Transcription factor tau 95 kDa subunit (TFC1), Saccharomyces cerevisiae [P32367]

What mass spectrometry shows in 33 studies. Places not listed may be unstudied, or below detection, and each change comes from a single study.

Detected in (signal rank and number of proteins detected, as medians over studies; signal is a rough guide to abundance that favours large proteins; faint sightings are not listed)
- cultured cells	no. 2100 of 3800 (29 studies, middle half 1900 to 2400)

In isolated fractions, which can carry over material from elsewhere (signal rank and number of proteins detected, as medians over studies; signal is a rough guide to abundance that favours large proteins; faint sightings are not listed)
- cultured cells, chromatin	no. 430 of 4300 (2 studies, 370 to 480)

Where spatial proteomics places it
- nucleus	yeast cells

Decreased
- chromatin fraction of alpha-factor G1-arrested Saccharomyces cerevisiae cells; Zeocin vs untreated, in wild-type cells: 2.1-fold (n=3)

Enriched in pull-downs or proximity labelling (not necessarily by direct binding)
- anti-GFP pull-downs from rapamycin-treated Saccharomyces cerevisiae cells; eGFP-Atg8 pull-down vs untagged control: 2.3-fold (n=4)
- streptavidin pull-downs of desthiobiotin-labeled proteins from Saccharomyces cerevisiae cells; DestniID-Odc1 proximity labeling vs empty-vector control: 2.7-fold (n=3)

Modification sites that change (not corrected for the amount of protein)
- S114 phosphorylation (P32367): Saccharomyces cerevisiae cells grown in synthetic dextrose complete medium; rapamycin for 1 h vs untreated, in npr1 deletion cells: 1.7-fold lower (n=3)